## Glycine max KTI3 – Trypsin inhibitor A

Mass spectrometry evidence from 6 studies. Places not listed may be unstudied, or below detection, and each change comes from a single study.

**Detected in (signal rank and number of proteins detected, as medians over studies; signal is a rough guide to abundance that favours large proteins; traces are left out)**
• soy milk	rank 1 of 160 (1 study)
• alternative protein food	rank 7 of 4300 (1 study)
• seed	rank 6 of 1800 (2 studies, 1 to 10)
• tofu	rank 6 of 1300 (1 study)

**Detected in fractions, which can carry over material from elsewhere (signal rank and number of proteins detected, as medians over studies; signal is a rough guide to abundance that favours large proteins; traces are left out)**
• seed, protein isolate	rank 8 of 220 (1 study)